## Rat cerebral cortex fourteen days after transient middle cerebral artery occlusion versus sham

Rats underwent 2 h of middle cerebral artery occlusion, and blood flow was then restored for 14 days. Controls had sham surgery without occlusion. The right cortex from the damaged region was collected after saline perfusion and analysed by label-free LC-MS/MS of gel-sliced SDS-PAGE lanes.

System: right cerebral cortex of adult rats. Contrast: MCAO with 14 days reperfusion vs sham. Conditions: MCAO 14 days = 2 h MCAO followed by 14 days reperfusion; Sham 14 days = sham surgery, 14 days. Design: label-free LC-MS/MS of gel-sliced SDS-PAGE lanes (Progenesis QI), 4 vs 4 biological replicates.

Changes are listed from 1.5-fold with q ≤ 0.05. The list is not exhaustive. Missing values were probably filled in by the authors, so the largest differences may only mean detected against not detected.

Of 3929 proteins tested, 166 were higher and 46 lower in “MCAO 14 days” than in “Sham 14 days”.

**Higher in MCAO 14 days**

| Gene | Protein | Factor |
| --- | --- | --- |
| Mx1/Mx3 | Interferon-induced GTP-binding protein Mx1 | 7.3-fold |
| Cd68 | Macrosialin | 5.8-fold |
| Ctsc | Dipeptidyl peptidase 1 | 4.5-fold |
| B2m | Beta-2-microglobulin | 4.4-fold |
| Lyz2 | lysozyme | 4.4-fold |
| Ctsz | Cathepsin Z | 4.3-fold |
| Igf2 | Insulin-like growth factor 2 | 4.2-fold |
| Gbp2 | Guanylate-binding protein 2 | 4.1-fold |
| Glipr2 | GLI pathogenesis-related 2 | 3.8-fold |
| Hspb1 | Heat shock protein beta-1 | 3.8-fold |
| Ppic | Peptidyl-prolyl cis-trans isomerase | 3.8-fold |
| Apod | Apolipoprotein D | 3.7-fold |
| Itih2 | Inter-alpha-trypsin inhibitor heavy chain 2 | 3.7-fold |
| Gpnmb | Transmembrane glycoprotein NMB | 3.7-fold |
| S100a6 | Protein S100 | 3.6-fold |
| Apoe | Apolipoprotein E | 3.4-fold |
| Vim | Vimentin | 3.4-fold |
| Rbp1 | Retinol-binding protein 1 | 3.4-fold |
| Gfap | Glial fibrillary acidic protein | 3.2-fold |
| Arpc1b | Actin-related protein 2/3 complex subunit 1B | 3.2-fold |
| Lamp2 | Lysosome-associated membrane glycoprotein 2 | 3.2-fold |
| M0R590 |  | 3.1-fold |
| C1qa | Complement C1q subcomponent subunit A | 3-fold |
| Clu | Clusterin | 3-fold |
| Plec | Plectin | 3-fold |
| Anxa1 | Annexin A1 | 3-fold |
| Aif1 | Allograft inflammatory factor 1 | 2.9-fold |
| Cst3 | Cystatin-C | 2.9-fold |
| Gsdmd | Gasdermin D | 2.9-fold |
| A2m | Alpha-2-macroglobulin | 2.9-fold |
| Itgb2 | Integrin beta | 2.8-fold |
| A0A0G2JYY8 |  | 2.8-fold |
| Psme2 | Proteasome activator complex subunit 2 | 2.7-fold |
| Lgals1 | Galectin-1 | 2.7-fold |
| Acp5 | Tartrate-resistant acid phosphatase type 5 | 2.7-fold |
| Fbln1 | Fibulin-1 | 2.7-fold |
| H1-1 | Histone H1.1 | 2.7-fold |
| C4b | Complement C4B | 2.7-fold |
| Ace | Angiotensin-converting enzyme | 2.7-fold |
| Mrc2 | C-type mannose receptor 2 | 2.7-fold |
| Grn | Progranulin | 2.6-fold |
| Clic1 | Chloride intracellular channel protein 1 | 2.6-fold |
| Hnrnpm | Heterogeneous nuclear ribonucleoprotein M | 2.6-fold |
| Entpd1 | Ectonucleoside triphosphate diphosphohydrolase 1 | 2.6-fold |
| Ftl1l5 | Ferritin | 2.6-fold |
| Ptprc | Receptor-type tyrosine-protein phosphatase C | 2.5-fold |
| Ctsd | Cathepsin D | 2.5-fold |
| Fabp7 | Fatty acid-binding protein, brain | 2.5-fold |
| Ahnak | AHNAK nucleoprotein | 2.5-fold |
| Pgm2 | Phosphoglucomutase 2 | 2.4-fold |
| Serpina3n | Serine (or cysteine) peptidase inhibitor, clade A (alpha-1 antiproteinase, antitrypsin), member 3J | 2.4-fold |
| Serpinh1 | Serpin H1 | 2.4-fold |
| Tax1bp3 | Tax1-binding protein 3 | 2.4-fold |
| Psap | Prosaposin | 2.4-fold |
| Cp | Ceruloplasmin | 2.3-fold |
| Flnc | Filamin-C | 2.3-fold |
| Cybb | NADPH oxidase 2 | 2.3-fold |
| Col18a1 | Collagen type XVIII alpha 1 chain | 2.3-fold |
| Emilin1 | Elastin microfibril interfacer 1 | 2.3-fold |
| Anxa3 | Annexin A3 | 2.3-fold |
| Ttr | Transthyretin | 2.3-fold |
| Glb1 | Beta-galactosidase | 2.3-fold |
| Dpp7 | Dipeptidyl peptidase 2 | 2.3-fold |
| Cd44 | CD44 antigen | 2.3-fold |
| A0A0G2K014 |  | 2.3-fold |
| Des | Desmin | 2.2-fold |
| Mir100hgl | Glyceraldehyde-3-phosphate dehydrogenase | 2.2-fold |
| Col4a5 | Collagen type IV alpha 5 chain | 2.2-fold |
| Col6a1 | Collagen alpha-1(VI) chain | 2.2-fold |
| Npl | N-acetylneuraminate lyase | 2.2-fold |
| Tgm2 | Protein-glutamine gamma-glutamyltransferase 2 | 2.2-fold |
| Dnase2 | Deoxyribonuclease-2-alpha | 2.1-fold |
| Arhgap45 | Rho GTPase activating protein 45 | 2.1-fold |
| Pltp | Phospholipid transfer protein | 2.1-fold |
| Capg | Macrophage-capping protein | 2.1-fold |
| Atox1 | Copper transport protein ATOX1 | 2.1-fold |
| ifitm3 | Interferon-induced transmembrane protein 3 | 2.1-fold |
| Cnn3 | Calponin-3 | 2.1-fold |
| C1qb | Complement C1q subcomponent subunit B | 2.1-fold |
| Septin9 | Septin 9 | 2.1-fold |
| Tpm4 | Tropomyosin alpha-4 chain | 2.1-fold |
| A0A0H2UHK1 |  | 2-fold |
| Aldh16a1 | Aldehyde dehydrogenase family 16 member A1 | 2-fold |
| Tln1 | Talin 1 | 2-fold |
| Padi2 | Protein-arginine deiminase | 2-fold |
| Trim25 | E3 ubiquitin/ISG15 ligase TRIM25 | 2-fold |
| Ptbp1 | Polypyrimidine tract-binding protein 1 | 2-fold |
| Myo1f | Myosin IF | 2-fold |
| Gyg1 | glycogenin glucosyltransferase | 2-fold |
| Anxa2 | Annexin A2 | 2-fold |
| Synm | Synemin | 2-fold |
| Msn | Moesin | 2-fold |
| Ptpn6 | Tyrosine-protein phosphatase non-receptor type | 2-fold |
| Psmb10 | Proteasome subunit beta type-10 | 1.9-fold |
| Samhd1 | Deoxynucleoside triphosphate triphosphohydrolase SAMHD1 | 1.9-fold |
| Col1a2 | Collagen type I alpha 2 chain | 1.9-fold |
| Uaca | Uveal autoantigen with coiled-coil domains and ankyrin repeats | 1.9-fold |
| Pycard | PYD and CARD domain containing | 1.9-fold |
| Parp14 | Poly [ADP-ribose] polymerase | 1.9-fold |
| H4f3 | H1.3 linker histone, cluster member | 1.9-fold |
| Fermt3 | FERM domain containing kindlin 3 | 1.9-fold |
| Scarb2 | Lysosome membrane protein 2 | 1.9-fold |
| Col4a1 | Collagen type IV alpha 1 chain | 1.9-fold |
| Asph | Aspartyl/asparaginyl beta-hydroxylase | 1.9-fold |
| H2az1 | Histone H2A | 1.9-fold |
| Pnp | Purine nucleoside phosphorylase | 1.9-fold |
| Lgals3bp | Galectin-3-binding protein | 1.9-fold |
| H1-5 | Histone H1.5 | 1.9-fold |
| H2bc1 | Histone H2B type 1-A | 1.9-fold |
| Ddost | Dolichyl-diphosphooligosaccharide--protein glycosyltransferase 48 kDa subunit | 1.8-fold |
| Hmox1 | Heme oxygenase 1 | 1.8-fold |
| Ces1c | Carboxylesterase 1C | 1.8-fold |
| Scpep1 | Retinoid-inducible serine carboxypeptidase | 1.8-fold |
| Cotl1 | Coactosin-like protein | 1.8-fold |
| Tagln2 | Transgelin-2 | 1.8-fold |
| Q7TP24 | Signal recognition particle receptor subunit beta | 1.8-fold |
| Plxnb2 | Plexin B2 | 1.8-fold |
| Col4a2 | Collagen type IV alpha 2 chain | 1.8-fold |
| Srgap3 | SLIT-ROBO Rho GTPase-activating protein 3 | 1.8-fold |
| C0JPT7 |  | 1.8-fold |
| Ybx1 | Y-box-binding protein 1 | 1.8-fold |
| Ctss | Cathepsin S | 1.8-fold |
| Tor1aip1 | Torsin-1A-interacting protein 1 | 1.8-fold |
| Tes | Testin | 1.8-fold |
| Npc2 | NPC intracellular cholesterol transporter 2 | 1.7-fold |
| Bin2 | Bridging integrator 2 | 1.7-fold |
| Dad1 | Dolichyl-diphosphooligosaccharide--protein glycosyltransferase subunit DAD1 | 1.7-fold |
| H1-4 | Histone H1.4 | 1.7-fold |
| Col1a1 | Collagen alpha-1(I) chain | 1.7-fold |
| Gmfg | Glia maturation factor gamma | 1.7-fold |
| Abca1 | ATP binding cassette subfamily A member 1 | 1.7-fold |
| H1-6 | Histone H1t | 1.7-fold |
| Plek | Pleckstrin | 1.7-fold |
| Hsd17b11 | Estradiol 17-beta-dehydrogenase 11 | 1.7-fold |
| Vamp8 | Vesicle-associated membrane protein 8 | 1.7-fold |
| Eef1d | Elongation factor 1-delta | 1.7-fold |
| F1LQS3 |  | 1.7-fold |
| Itpr2 | Inositol 1,4,5-trisphosphate-gated calcium channel ITPR2 | 1.7-fold |
| Myh9 | Myosin-9 | 1.7-fold |
| Hspg2 | Heparan sulfate proteoglycan 2 | 1.7-fold |
| Crp | Pentraxin family member | 1.7-fold |
| P4hb | Protein disulfide-isomerase | 1.7-fold |
| A0A0G2JZ56 |  | 1.6-fold |
| Esyt1 | Extended synaptotagmin-1 | 1.6-fold |
| Pdia4 | Protein disulfide-isomerase A4 | 1.6-fold |
| Decr1 | 2,4-dienoyl-CoA reductase [(3E)-enoyl-CoA-producing], mitochondrial | 1.6-fold |
| Plcg2 | 1-phosphatidylinositol 4,5-bisphosphate phosphodiesterase gamma | 1.6-fold |
| Serpinc1 | Antithrombin-III | 1.6-fold |
| Pds5a | Sister chromatid cohesion protein PDS5 homolog A | 1.6-fold |
| Itgb1 | Integrin beta-1 | 1.6-fold |
| Ppp1r14b | Protein phosphatase 1 regulatory subunit 14B | 1.6-fold |
| Itgam | Integrin subunit alpha D | 1.6-fold |
| Lmnb1 | Lamin-B1 | 1.6-fold |
| Sec11a | Signal peptidase complex catalytic subunit SEC11 | 1.6-fold |
| Aldh2 | aldehyde dehydrogenase (NAD(+)) | 1.6-fold |
| Osgep | tRNA N6-adenosine threonylcarbamoyltransferase | 1.6-fold |
| Ptpn1 | Tyrosine-protein phosphatase non-receptor type 1 | 1.6-fold |
| Hexb | Beta-hexosaminidase subunit beta | 1.5-fold |
| Aprt | Adenine phosphoribosyltransferase | 1.5-fold |
| Lamb1 | Laminin subunit beta-1 | 1.5-fold |
| Numa1 | Nuclear mitotic apparatus protein 1 | 1.5-fold |
| Dnah7 | Dynein axonemal heavy chain 7 | 1.5-fold |
| Alyref | Aly/REF export factor | 1.5-fold |
| A0A0H2UHM5 |  | 1.5-fold |
| Gpd1 | Glycerol-3-phosphate dehydrogenase [NAD(+)], cytoplasmic | 1.5-fold |
| Hsp90b1 | Heat shock protein 90 beta family member 1 | 1.5-fold |

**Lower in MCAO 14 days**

| Gene or accession | Description | Factor |
| --- | --- | --- |
| Cplx2 | Complexin-2 | 2.5-fold |
| Cpeb3 | Cytoplasmic polyadenylation element binding protein 3 | 2.2-fold |
| Mtcl1 | Microtubule crosslinking factor 1 | 2.2-fold |
| Nrgn | Neurogranin | 2.2-fold |
| Dynll2 | Dynein light chain 2, cytoplasmic | 2.2-fold |
| D3ZPT0 |  | 2.1-fold |
| Jcad | Junctional cadherin 5 associated | 2-fold |
| Cracdl | CRACD like | 2-fold |
| Ppp1r1b | Protein phosphatase 1 regulatory subunit 1B | 1.9-fold |
| Gap43 | Neuromodulin | 1.8-fold |
| Camk4 | Calcium/calmodulin-dependent protein kinase type IV | 1.8-fold |
| Gls | Glutaminase kidney isoform, mitochondrial | 1.8-fold |
| Bltp3b | Bridge-like lipid transfer protein family member 3B | 1.8-fold |
| Snca | Alpha-synuclein | 1.8-fold |
| Arhgap32 | Rho GTPase activating protein 32 | 1.8-fold |
| Shank3 | SH3 and multiple ankyrin repeat domains protein 3 | 1.8-fold |
| Svip | Small VCP/p97-interacting protein | 1.8-fold |
| Sub1 | Activated RNA polymerase II transcriptional coactivator p15 | 1.7-fold |
| Syn3 | Synapsin-3 | 1.7-fold |
| Gng13 | G protein subunit gamma 13 | 1.7-fold |
| Ndufa11 | NADH dehydrogenase [ubiquinone] 1 alpha subcomplex subunit 11 | 1.7-fold |
| Sncb | Beta-synuclein | 1.7-fold |
| Pvalb | Parvalbumin alpha | 1.7-fold |
| Mink1 | non-specific serine/threonine protein kinase | 1.6-fold |
| Ywhag | 14-3-3 protein gamma | 1.6-fold |
| Dmtn | Dematin actin binding protein | 1.6-fold |
| Ndufa8 | NADH dehydrogenase [ubiquinone] 1 alpha subcomplex subunit 8 | 1.6-fold |
| Akap5 | A-kinase anchor protein 5 | 1.6-fold |
| A0A0G2K2V3 |  | 1.6-fold |
| Rtn3 | Reticulon-3 | 1.6-fold |
| A0A0G2JT00 |  | 1.6-fold |
| Mast3 | non-specific serine/threonine protein kinase | 1.6-fold |
| Frrs1l | DOMON domain-containing protein FRRS1L | 1.6-fold |
| Tmod1 | Tropomodulin-1 | 1.6-fold |
| A0A0G2JU11 |  | 1.6-fold |
| Tiam2 | TIAM Rac1 associated GEF 2 | 1.6-fold |
| CT027_RAT |  | 1.6-fold |
| Map6 | Microtubule-associated protein 6 | 1.6-fold |
| Lrrc7 | Leucine-rich repeat-containing protein 7 | 1.6-fold |
| Atcay | Caytaxin | 1.5-fold |
| Tnik | non-specific serine/threonine protein kinase | 1.5-fold |
| Dlg4 | Disks large homolog 4 | 1.5-fold |
| Tanc2 | Tetratricopeptide repeat, ankyrin repeat and coiled-coil containing 2 | 1.5-fold |
| Map2 | Microtubule-associated protein 2 | 1.5-fold |
| Ubxn6 | UBX domain protein 6 | 1.5-fold |
| Camsap3 | Calmodulin regulated spectrin-associated protein family, member 3 | 1.5-fold |

Interferon-induced proteins (Mx1, GBP2, beta-2-microglobulin) and reactive astrocyte markers (GFAP, vimentin) rise together with microglial and lysosomal proteins (CD68, AIF1, cathepsins C, Z and D). Neuronal proteins such as neurogranin, GAP43, parvalbumin, complexin-2 and the synucleins are lower. This pattern points to a chronic lesion with glial scarring and neuronal loss, so the changes partly reflect altered cell composition.